## mtrex Exosome RNA helicase MTR4 in Danio rerio

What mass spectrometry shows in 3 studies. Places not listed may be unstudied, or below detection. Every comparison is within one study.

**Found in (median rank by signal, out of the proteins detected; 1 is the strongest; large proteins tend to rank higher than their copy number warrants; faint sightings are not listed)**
* PAC2 cells	no. 800 of 6400 (1 study)
* larva	no. 1800 of 6000 (1 study)
* liver	no. 1800 of 5200 (1 study)

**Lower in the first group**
* day 28 (late stationary phase) vs day 4 (early exponential phase), in zebrafish PAC2 embryonic cell line cultured cells: 1.6-fold (n=3)